NUDCD3, NudC domain containing 3 in Equus caballus

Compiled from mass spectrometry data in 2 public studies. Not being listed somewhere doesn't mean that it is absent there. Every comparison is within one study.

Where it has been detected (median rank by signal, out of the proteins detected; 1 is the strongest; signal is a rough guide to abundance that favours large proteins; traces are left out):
• left atrium — #1500 of 3800 (2 studies, 1100 to 1900)
• right ventricle — #1800 of 4600 (1 study)
• left ventricle — #1600 of 3600 (2 studies, 1300 to 1900)
• right atrium — #1800 of 3900 (2 studies, 1600 to 2000)